**Fjoh_4661 – Peptidase family M28 in Flavobacterium johnsoniae**

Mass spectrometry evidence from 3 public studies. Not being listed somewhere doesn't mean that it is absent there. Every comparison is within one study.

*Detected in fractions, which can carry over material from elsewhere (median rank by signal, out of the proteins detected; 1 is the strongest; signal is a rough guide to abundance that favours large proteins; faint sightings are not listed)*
cultured cells, outer membrane: rank 78 of 1800 (1 study)
cultured cells, membranes: rank 350 of 1700 (2 studies, 230 to 460)
cultured cells, soluble fraction: rank 640 of 2400 (1 study)